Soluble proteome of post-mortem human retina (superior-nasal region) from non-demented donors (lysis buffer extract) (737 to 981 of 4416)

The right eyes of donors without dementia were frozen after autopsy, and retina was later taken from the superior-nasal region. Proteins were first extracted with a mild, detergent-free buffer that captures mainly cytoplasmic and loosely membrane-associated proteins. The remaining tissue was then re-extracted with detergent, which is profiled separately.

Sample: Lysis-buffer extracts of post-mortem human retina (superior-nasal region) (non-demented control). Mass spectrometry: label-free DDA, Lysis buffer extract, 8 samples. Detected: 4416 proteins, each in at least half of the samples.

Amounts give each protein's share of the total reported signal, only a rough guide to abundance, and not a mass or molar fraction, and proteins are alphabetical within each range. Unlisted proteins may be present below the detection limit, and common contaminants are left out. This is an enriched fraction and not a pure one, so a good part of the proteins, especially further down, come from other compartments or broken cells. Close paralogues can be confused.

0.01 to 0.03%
* Alpha-1B-glycoprotein (A1BG) [P04217] — annotated in: secreted
* Mth938 domain-containing protein (AAMDC) [Q9H7C9] — annotated in: cytoplasm
* Target of Nesh-SH3 (ABI3BP) [Q7Z7G0] — annotated in: secreted
* Short/branched chain specific acyl-CoA dehydrogenase, mitochondrial (ACADSB) [P45954] — annotated in: mitochondrion
* Acetyl-CoA acetyltransferase, cytosolic (ACAT2) [Q9BWD1] — annotated in: cytoplasm and cytosol
* Beta-adducin (ADD2) [P35612] — annotated in: cytoplasm and cytoskeleton
* Adipogenesis regulatory factor (ADIRF) [Q15847] — annotated in: nucleus
* Allograft inflammatory factor 1-like (AIF1L) [Q9BQI0] — annotated in: cytoplasm and cytoskeleton
* AP-1 complex subunit beta-1 (AP1B1) [Q10567] — annotated in: Golgi and cytoplasmic vesicle
* AP-2 complex subunit alpha-1 (AP2A1) [O95782] — annotated in: cell membrane and membrane
* AP-2 complex subunit alpha-2 (AP2A2) [O94973] — annotated in: cell membrane and membrane
* Amyloid-beta precursor protein (APP) [P05067] — annotated in: cell membrane and membrane
* Rho GDP-dissociation inhibitor 1 (ARHGDIA) [P52565] — annotated in: cytoplasm
* Isoaspartyl peptidase/L-asparaginase (ASRGL1) [Q7L266] — annotated in: cytoplasm
* Copper transport protein ATOX1 (ATOX1) [O00244]
* ATP synthase F(0) complex subunit g, mitochondrial (ATP5MG) [O75964] — annotated in: mitochondrion
* V-type proton ATPase 116 kDa subunit a 1 (ATP6V0A1) [Q93050] — annotated in: cytoplasmic vesicle and clathrin-coated vesicle membrane
* V-type proton ATPase subunit F (ATP6V1F) [Q16864] — annotated in: cytoplasmic vesicle and secretory vesicle
* Beta-2-microglobulin (B2M) [P61769] — annotated in: secreted and cell surface
* Breast carcinoma-amplified sequence 1 (BCAS1) [O75363] — annotated in: cytoplasm
* Myc box-dependent-interacting protein 1 (BIN1) [O00499] — annotated in: nucleus and cytoplasm
* Bleomycin hydrolase (BLMH) [Q13867] — annotated in: cytoplasm and cytoplasmic granule
* Complement component C9 (C9) [P02748] — annotated in: secreted and target cell membrane
* Caveolae-associated protein 4 (CAVIN4) [Q5BKX8] — annotated in: cytoplasm and myofibril
* Chromobox protein homolog 3 (CBX3) [Q13185] — annotated in: nucleus
* Charged multivesicular body protein 4b (CHMP4B) [Q9H444] — annotated in: cytoplasm and cytosol
* Cold-inducible RNA-binding protein (CIRBP) [Q14011] — annotated in: nucleus and nucleoplasm
* Contactin-associated protein 1 (CNTNAP1) [P78357] — annotated in: membrane and cell junction
* Coronin-1B (CORO1B) [Q9BR76] — annotated in: cytoplasm and cytoskeleton
* Complexin-4 (CPLX4) [Q7Z7G2] — annotated in: synapse and cell membrane
* Cleavage and polyadenylation specificity factor subunit 1 (CPSF1) [Q10570] — annotated in: nucleus and nucleoplasm
* Cysteine and glycine-rich protein 1 (CSRP1) [P21291] — annotated in: nucleus
* Cystatin-C (CST3) [P01034] — annotated in: secreted
* Cathepsin B (CTSB) [P07858] — annotated in: lysosome and melanosome
* NADH-cytochrome b5 reductase 3 (CYB5R3) [P00387] — annotated in: endoplasmic reticulum and mitochondrion
* CXXC motif containing zinc binding protein (CZIB) [Q9NWV4]
* Dynactin subunit 3 (DCTN3) [O75935] — annotated in: cytoplasm and cytoskeleton
* Dynactin subunit 4 (DCTN4) [Q9UJW0] — annotated in: cytoplasm and cytoskeleton
* ATP-dependent RNA helicase DDX1 (DDX1) [Q92499] — annotated in: nucleus and cytoplasm
* Probable ATP-dependent RNA helicase DDX17 (DDX17) [Q92841] — annotated in: nucleus and nucleolus
* DNA fragmentation factor subunit alpha (DFFA) [O00273] — annotated in: cytoplasm
* Disks large homolog 4 (DLG4) [P78352] — annotated in: cell membrane and postsynaptic density
* Dipeptidyl peptidase 2 (DPP7) [Q9UHL4] — annotated in: lysosome and cytoplasmic vesicle
* Dipeptidyl peptidase 9 (DPP9) [Q86TI2] — annotated in: cytoplasm and cytosol
* Elongation factor 1-alpha 1 (EEF1A1) [P68104] — annotated in: cytoplasm and nucleus
* Elongation factor 1-gamma (EEF1G) [P26641]
* Elongin-B (ELOB) [Q15370] — annotated in: nucleus
* Bifunctional epoxide hydrolase 2 (EPHX2) [P34913] — annotated in: cytoplasm and peroxisome
* Epsin-1 (EPN1) [Q9Y6I3] — annotated in: cytoplasm and cell membrane
* Epidermal growth factor receptor substrate 15-like 1 (EPS15L1) [Q9UBC2] — annotated in: cell membrane and nucleus
* Ermin (ERMN) [Q8TAM6] — annotated in: cytoplasm and cytoskeleton
* Fatty acid-binding protein, heart (FABP3) [P05413] — annotated in: cytoplasm
* Fibrillin-1 (FBN1) [P35555] — annotated in: secreted and extracellular space
* Fibrinogen beta chain (FGB) [P02675] — annotated in: secreted
* Ferritin light chain (FTL) [P02792] — annotated in: cytoplasmic vesicle and autophagosome
* Glutamate--cysteine ligase catalytic subunit (GCLC) [P48506]
* Beta-galactosidase (GLB1) [P16278] — annotated in: lysosome and cytoplasm
* Golgi apparatus protein 1 (GLG1) [Q92896] — annotated in: Golgi and cytoplasm
* Glutathione peroxidase 1 (GPX1) [P07203] — annotated in: cytoplasm and mitochondrion
* Histone H2B type 2-E (H2BC21) [Q16778] — annotated in: nucleus and chromosome
* Histone H3.3 (H3-3A) [P84243] — annotated in: nucleus and chromosome
* Intracellular hyaluronan-binding protein 4 (HABP4) [Q5JVS0] — annotated in: nucleus and cytoplasm
* Guanosine-3',5'-bis(diphosphate) 3'-pyrophosphohydrolase MESH1 (HDDC3) [Q8N4P3]
* Adenosine 5'-monophosphoramidase HINT2 (HINT2) [Q9BX68] — annotated in: mitochondrion
* Heterogeneous nuclear ribonucleoprotein U-like protein 1 (HNRNPUL1) [Q9BUJ2] — annotated in: nucleus
* Heat shock protein HSP 90-beta (HSP90AB1) [P08238] — annotated in: cytoplasm and melanosome
* Isocitrate dehydrogenase [NAD] subunit beta, mitochondrial (IDH3B) [O43837] — annotated in: mitochondrion
* Isopentenyl-diphosphate Delta-isomerase 1 (IDI1) [Q13907] — annotated in: peroxisome
* Isochorismatase domain-containing protein 1 (ISOC1) [Q96CN7]
* KH domain-containing, RNA-binding, signal transduction-associated protein 3 (KHDRBS3) [O75525] — annotated in: nucleus
* Limbic system-associated membrane protein (LSAMP) [Q13449] — annotated in: cell membrane
* Protein LZIC (LZIC) [Q8WZA0]
* NADP-dependent malic enzyme, mitochondrial (ME3) [Q16798] — annotated in: mitochondrion
* MICOS complex subunit MIC10 (MICOS10) [Q5TGZ0] — annotated in: mitochondrion
* Myosin-14 (MYH14) [Q7Z406]
* Nicotinamide phosphoribosyltransferase (NAMPT) [P43490] — annotated in: nucleus and cytoplasm
* Nicotinate phosphoribosyltransferase (NAPRT) [Q6XQN6] — annotated in: cytoplasm and cytosol
* NADH dehydrogenase [ubiquinone] 1 alpha subcomplex subunit 10, mitochondrial (NDUFA10) [O95299] — annotated in: mitochondrion
* NADH dehydrogenase [ubiquinone] iron-sulfur protein 2, mitochondrial (NDUFS2) [O75306] — annotated in: mitochondrion
* Ubiquitin-like protein NEDD8 (NEDD8) [Q15843] — annotated in: nucleus
* Tumor necrosis factor receptor superfamily member 16 (NGFR) [P08138] — annotated in: cell membrane and cytoplasm
* Omega-amidase NIT2 (NIT2) [Q9NQR4] — annotated in: cytoplasm
* Neuroplastin (NPTN) [Q9Y639] — annotated in: cell membrane and postsynaptic density
* ADP-sugar pyrophosphatase (NUDT5) [Q9UKK9] — annotated in: nucleus
* Polyadenylate-binding protein 1 (PABPC1) [P11940] — annotated in: cytoplasm and stress granule
* Polyadenylate-binding protein 4 (PABPC4) [Q13310] — annotated in: cytoplasm
* Pterin-4-alpha-carbinolamine dehydratase (PCBD1) [P61457] — annotated in: cytoplasm and nucleus
* Proliferating cell nuclear antigen (PCNA) [P12004] — annotated in: nucleus
* Calmodulin regulator protein PCP4 (PCP4) [P48539]
* Programmed cell death 6-interacting protein (PDCD6IP) [Q8WUM4] — annotated in: cytoplasm and cytosol
* Prefoldin subunit 1 (PFDN1) [O60925]
* 14 kDa phosphohistidine phosphatase (PHPT1) [Q9NRX4] — annotated in: cytoplasm
* PITH domain-containing protein 1 (PITHD1) [Q9GZP4] — annotated in: cytoplasm
* 1-phosphatidylinositol 4,5-bisphosphate phosphodiesterase delta-1 (PLCD1) [P51178]
* Calcineurin subunit B type 1 (PPP3R1) [P63098] — annotated in: cytoplasm and cytosol
* Lysosomal Pro-X carboxypeptidase (PRCP) [P42785] — annotated in: lysosome
* cAMP-dependent protein kinase type II-alpha regulatory subunit (PRKAR2A) [P13861] — annotated in: cytoplasm and cell membrane
* Proteasome subunit alpha type-2 (PSMA2) [P25787] — annotated in: cytoplasm and nucleus
* 26S proteasome non-ATPase regulatory subunit 2 (PSMD2) [Q13200]
* 26S proteasome non-ATPase regulatory subunit 9 (PSMD9) [O00233]
* Phosphoserine phosphatase (PSPH) [P78330] — annotated in: cytoplasm and cytosol
* Prostaglandin reductase 2 (PTGR2) [Q8N8N7] — annotated in: cytoplasm
* Nicotinate-nucleotide pyrophosphorylase [carboxylating] (QPRT) [Q15274]
* Ras-related protein Rab-10 (RAB10) [P61026] — annotated in: cytoplasmic vesicle membrane and Golgi
* Rap1 GTPase-GDP dissociation stimulator 1 (RAP1GDS1) [P52306] — annotated in: cytoplasm and cytosol
* Retinol dehydrogenase 11 (RDH11) [Q8TC12] — annotated in: endoplasmic reticulum
* 2-iminobutanoate/2-iminopropanoate deaminase (RIDA) [P52758] — annotated in: cytoplasm and nucleus
* Large ribosomal subunit protein eL18 (RPL18) [Q07020] — annotated in: cytoplasm and cytosol
* Large ribosomal subunit protein uL4 (RPL4) [P36578] — annotated in: cytoplasm
* Large ribosomal subunit protein eL8 (RPL7A) [P62424] — annotated in: cytoplasm
* Small ribosomal subunit protein eS1 (RPS3A) [P61247] — annotated in: cytoplasm and nucleus
* Protein RUFY3 (RUFY3) [Q7L099] — annotated in: cytoplasm and endomembrane system
* Protein S100-A1 (S100A1) [P23297] — annotated in: cytoplasm and sarcoplasmic reticulum
* Protein S100-A13 (S100A13) [Q99584] — annotated in: cytoplasm and secreted
* Secretory carrier-associated membrane protein 1 (SCAMP1) [O15126] — annotated in: Golgi and recycling endosome membrane
* Sterol carrier protein 2 (SCP2) [P22307] — annotated in: peroxisome and cytoplasm
* Vesicle-trafficking protein SEC22b (SEC22B) [O75396] — annotated in: endoplasmic reticulum and Golgi
* Septin-9 (SEPTIN9) [Q9UHD8] — annotated in: cytoplasm and cytoskeleton
* Plasma protease C1 inhibitor (SERPING1) [P05155] — annotated in: secreted
* Endophilin-A2 (SH3GL1) [Q99961] — annotated in: cytoplasm and early endosome membrane
* Solute carrier family 25 member 3 (SLC25A3) [Q00325] — annotated in: mitochondrion
* Sorting nexin-27 (SNX27) [Q96L92] — annotated in: early endosome membrane and cytoplasm
* Spectrin beta chain, non-erythrocytic 2 (SPTBN2) [O15020] — annotated in: cytoplasm and cytoskeleton
* Syntaxin-3 (STX3) [Q13277] — annotated in: apical cell membrane and nucleus
* Succinate--CoA ligase [GDP-forming] subunit beta, mitochondrial (SUCLG2) [Q96I99] — annotated in: mitochondrion
* Synapsin-1 (SYN1) [P17600] — annotated in: synapse and Golgi
* Thy-1 membrane glycoprotein (THY1) [P04216] — annotated in: cell membrane
* Translation machinery-associated protein 7 (TMA7) [Q9Y2S6]
* Transmembrane protein 43 (TMEM43) [Q9BTV4] — annotated in: endoplasmic reticulum and nucleus
* Tenascin-R (TNR) [Q92752] — annotated in: secreted and extracellular space
* Target of Myb1 membrane trafficking protein (TOM1) [O60784] — annotated in: cytoplasm and endosome membrane
* Mitochondrial import receptor subunit TOM70 (TOMM70) [O94826] — annotated in: mitochondrion
* Tubulin beta-2B chain (TUBB2B) [Q9BVA1] — annotated in: cytoplasm and cytoskeleton
* Thioredoxin domain-containing protein 17 (TXNDC17) [Q9BRA2] — annotated in: cytoplasm
* Splicing factor U2AF 65 kDa subunit (U2AF2) [P26368] — annotated in: nucleus
* Valine--tRNA ligase (VARS1) [P26640]
* Non-selective voltage-gated ion channel VDAC2 (VDAC2) [P45880] — annotated in: mitochondrion and membrane
* Y-box-binding protein 1 (YBX1) [P67809] — annotated in: cytoplasm and nucleus

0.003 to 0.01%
* AP2-associated protein kinase 1 (AAK1) [Q2M2I8] — annotated in: cell membrane and membrane
* Actin-related protein 3 (ACTR3) [P61158] — annotated in: cytoplasm and cytoskeleton
* DNA repair nuclease/redox regulator APEX1 (APEX1) [P27695] — annotated in: nucleus and nucleolus
* Apoptosis inhibitor 5 (API5) [Q9BZZ5] — annotated in: nucleus and cytoplasm
* Apolipoprotein A-II (APOA2) [P02652] — annotated in: secreted
* ADP-ribosylation factor-like protein 3 (ARL3) [P36405] — annotated in: Golgi and cytoplasm
* Plasma membrane calcium-transporting ATPase 4 (ATP2B4) [P23634] — annotated in: cell membrane and cell projection
* V-type proton ATPase subunit D (ATP6V1D) [Q9Y5K8] — annotated in: membrane and cytoplasmic vesicle
* Ataxin-2-like protein (ATXN2L) [Q8WWM7] — annotated in: membrane and cytoplasm
* B-cell receptor-associated protein 31 (BCAP31) [P51572] — annotated in: endoplasmic reticulum
* Filensin (BFSP1) [Q12934] — annotated in: cell membrane and cytoplasm
* Phakinin (BFSP2) [Q13515] — annotated in: cell membrane and cytoplasm
* Carbonic anhydrase 14 (CA14) [Q9ULX7] — annotated in: membrane
* Voltage-dependent calcium channel subunit alpha-2/delta-1 (CACNA2D1) [P54289] — annotated in: membrane and cell membrane
* Caldesmon (CALD1) [Q05682] — annotated in: cytoplasm and cytoskeleton
* F-actin-capping protein subunit alpha-2 (CAPZA2) [P47755]
* Caveolin-1 (CAV1) [Q03135] — annotated in: Golgi and cell membrane
* Coiled-coil domain-containing protein 6 (CCDC6) [Q16204] — annotated in: cytoplasm and cytoskeleton
* CD44 antigen (CD44) [P16070] — annotated in: cell membrane and cell projection
* CAP-Gly domain-containing linker protein 1 (CLIP1) [P30622] — annotated in: cytoplasm and cytoskeleton
* Calponin-3 (CNN3) [Q15417]
* Protein canopy homolog 2 (CNPY2) [Q9Y2B0] — annotated in: endoplasmic reticulum
* Beta-crystallin B1 (CRYBB1) [P53674]
* Elongation factor 1-delta (EEF1D) [P29692] — annotated in: nucleus
* 116 kDa U5 small nuclear ribonucleoprotein component (EFTUD2) [Q15029] — annotated in: nucleus
* Eukaryotic translation initiation factor 3 subunit B (EIF3B) [P55884] — annotated in: cytoplasm and stress granule
* Eukaryotic translation initiation factor 3 subunit I (EIF3I) [Q13347] — annotated in: cytoplasm
* ER membrane protein complex subunit 1 (EMC1) [Q8N766] — annotated in: endoplasmic reticulum
* Protein 4.1 (EPB41) [P11171] — annotated in: cytoplasm and cytoskeleton
* Erlin-2 (ERLIN2) [O94905] — annotated in: endoplasmic reticulum
* Endoplasmic reticulum resident protein 44 (ERP44) [Q9BS26] — annotated in: endoplasmic reticulum
* Oxaloacetate tautomerase FAHD1, mitochondrial (FAHD1) [Q6P587] — annotated in: mitochondrion and cytoplasm
* Ferritin heavy chain (FTH1) [P02794] — annotated in: cytoplasm and lysosome
* Galactose mutarotase (GALM) [Q96C23] — annotated in: cytoplasm
* Guanine nucleotide-binding protein G(s) subunit alpha isoforms XLas (GNAS) [Q5JWF2] — annotated in: cell membrane and apical cell membrane
* N-acetylglucosamine-6-sulfatase (GNS) [P15586] — annotated in: lysosome
* Glycerol-3-phosphate dehydrogenase 1-like protein (GPD1L) [Q8N335] — annotated in: cytoplasm
* Histone H3-7 (H3-7) [Q5TEC6] — annotated in: nucleus and chromosome
* Trifunctional enzyme subunit beta, mitochondrial (HADHB) [P55084] — annotated in: mitochondrion and endoplasmic reticulum
* Beta-hexosaminidase subunit beta (HEXB) [P07686] — annotated in: lysosome and cytoplasmic vesicle
* Heterochromatin protein 1-binding protein 3 (HP1BP3) [Q5SSJ5] — annotated in: nucleus and chromosome
* Insulin-degrading enzyme (IDE) [P14735] — annotated in: cytoplasm and cytosol
* Isocitrate dehydrogenase [NAD] subunit gamma, mitochondrial (IDH3G) [P51553] — annotated in: mitochondrion
* Immunoglobulin heavy constant gamma 3 (IGHG3) [P01860] — annotated in: secreted and cell membrane
* Immunoglobulin lambda constant 2 (IGLC2) [P0DOY2] — annotated in: secreted and cell membrane
* Immunoglobulin superfamily member 8 (IGSF8) [Q969P0] — annotated in: cell membrane
* Inter-alpha-trypsin inhibitor heavy chain H4 (ITIH4) [Q14624] — annotated in: secreted
* Kelch repeat and BTB domain-containing protein 11 (KBTBD11) [O94819]
* Keratin, type I cytoskeletal 18 (KRT18) [P05783] — annotated in: nucleus and cytoplasm
* Kynurenine--oxoglutarate transaminase 3 (KYAT3) [Q6YP21]
* Neural cell adhesion molecule L1 (L1CAM) [P32004] — annotated in: cell membrane and cell projection
* Endoribonuclease LACTB2 (LACTB2) [Q53H82] — annotated in: mitochondrion
* Galectin-related protein (LGALSL) [Q3ZCW2]
* Lysophospholipase-like protein 1 (LYPLAL1) [Q5VWZ2] — annotated in: cytoplasm and cytosol
* Microtubule-associated protein RP/EB family member 1 (MAPRE1) [Q15691] — annotated in: cytoplasm and cytoskeleton
* NAD-dependent malic enzyme, mitochondrial (ME2) [P23368] — annotated in: mitochondrion
* Transport and Golgi organization protein 1 homolog (MIA3) [Q5JRA6] — annotated in: endoplasmic reticulum
* Mitochondrial carrier homolog 2 (MTCH2) [Q9Y6C9] — annotated in: mitochondrion
* Myeloid-derived growth factor (MYDGF) [Q969H8] — annotated in: secreted and endoplasmic reticulum
* Neurocan core protein (NCAN) [O14594] — annotated in: secreted
* N-terminal EF-hand calcium-binding protein 2 (NECAB2) [Q7Z6G3] — annotated in: cytoplasm and cell projection
* NAD(P)H dehydrogenase [quinone] 1 (NQO1) [P15559] — annotated in: cytoplasm and cytosol
* 5'-nucleotidase (NT5E) [P21589] — annotated in: cell membrane
* 2-oxoglutarate dehydrogenase-like, mitochondrial (OGDHL) [Q9ULD0] — annotated in: mitochondrion
* Polyadenylate-binding protein 2 (PABPN1) [Q86U42] — annotated in: nucleus and cytoplasm
* Poly [ADP-ribose] polymerase 1 (PARP1) [P09874] — annotated in: chromosome and nucleus
* Poly(rC)-binding protein 1 (PCBP1) [Q15365] — annotated in: nucleus and cytoplasm
* Phosducin (PDC) [P20941] — annotated in: cytoplasm and cytosol
* Prefoldin subunit 2 (PFDN2) [Q9UHV9] — annotated in: nucleus and cytoplasm
* Prefoldin subunit 5 (PFDN5) [Q99471] — annotated in: nucleus and cytoplasm
* Phosphoglucomutase-like protein 5 (PGM5) [Q15124] — annotated in: cell junction and adherens junction
* Plasminogen (PLG) [P00747] — annotated in: secreted
* Serine/threonine-protein phosphatase 4 catalytic subunit (PPP4C) [P60510] — annotated in: cytoplasm and nucleus
* 26S proteasome non-ATPase regulatory subunit 7 (PSMD7) [P51665]
* Putative peptidyl-tRNA hydrolase PTRHD1 (PTRHD1) [Q6GMV3]
* Ras-related protein Rab-1B (RAB1B) [Q9H0U4] — annotated in: cytoplasm and membrane
* UV excision repair protein RAD23 homolog A (RAD23A) [P54725] — annotated in: nucleus
* mRNA export factor RAE1 (RAE1) [P78406] — annotated in: cytoplasm and nucleus
* Ran-binding protein 3 (RANBP3) [Q9H6Z4] — annotated in: cytoplasm and nucleus
* RNA-binding protein 14 (RBM14) [Q96PK6] — annotated in: nucleus and nucleolus
* RalBP1-associated Eps domain-containing protein 1 (REPS1) [Q96D71] — annotated in: membrane and clathrin-coated pit
* Large ribosomal subunit protein uL16 (RPL10) [P27635] — annotated in: cytoplasm
* Small ribosomal subunit protein eS21 (RPS21) [P63220] — annotated in: cytoplasm and cytosol
* Protein S100-A9 (S100A9) [P06702] — annotated in: secreted and cytoplasm
* Splicing factor 3B subunit 2 (SF3B2) [Q13435] — annotated in: nucleus
* Endophilin-A1 (SH3GL2) [Q99962] — annotated in: cytoplasm and membrane
* Sedoheptulokinase (SHPK) [Q9UHJ6] — annotated in: cytoplasm
* ADP/ATP translocase 1 (SLC25A4) [P12235] — annotated in: mitochondrion and membrane
* SRA stem-loop-interacting RNA-binding protein, mitochondrial (SLIRP) [Q9GZT3] — annotated in: mitochondrion and nucleus
* Alpha-synuclein (SNCA) [P37840] — annotated in: cytoplasm and membrane
* U5 small nuclear ribonucleoprotein 200 kDa helicase (SNRNP200) [O75643] — annotated in: nucleus
* Sorbin and SH3 domain-containing protein 2 (SORBS2) [O94875] — annotated in: cytoplasm and perinuclear region
* Small ubiquitin-related modifier 2 (SUMO2) [P61956] — annotated in: nucleus and pml body
* Synaptogyrin-3 (SYNGR3) [O43761] — annotated in: cytoplasmic vesicle and secretory vesicle
* TAR DNA-binding protein 43 (TARDBP) [Q13148] — annotated in: nucleus and cytoplasm
* Treacle protein (TCOF1) [Q13428] — annotated in: nucleus and nucleolus
* Tropomodulin-2 (TMOD2) [Q9NZR1] — annotated in: cytoplasm and cytoskeleton
* Lamina-associated polypeptide 2, isoform alpha (TMPO) [P42166] — annotated in: nucleus and chromosome
* Tenascin (TNC) [P24821] — annotated in: secreted and extracellular space
* E3 ubiquitin/ISG15 ligase TRIM25 (TRIM25) [Q14258] — annotated in: cytoplasm and stress granule
* Transcription intermediary factor 1-beta (TRIM28) [Q13263] — annotated in: nucleus
* Tubulin beta-2A chain (TUBB2A) [Q13885] — annotated in: cytoplasm and cytoskeleton
* SUMO-activating enzyme subunit 2 (UBA2) [Q9UBT2] — annotated in: cytoplasm and nucleus
* Ubiquitin-conjugating enzyme E2 L3 (UBE2L3) [P68036] — annotated in: nucleus and cytoplasm
* Protein unc-119 homolog A (UNC119) [Q13432] — annotated in: cytoplasm and cytoskeleton
* Vitronectin (VTN) [P04004] — annotated in: secreted and extracellular space
* WD repeat-containing protein 44 (WDR44) [Q5JSH3] — annotated in: cytoplasm and cytosol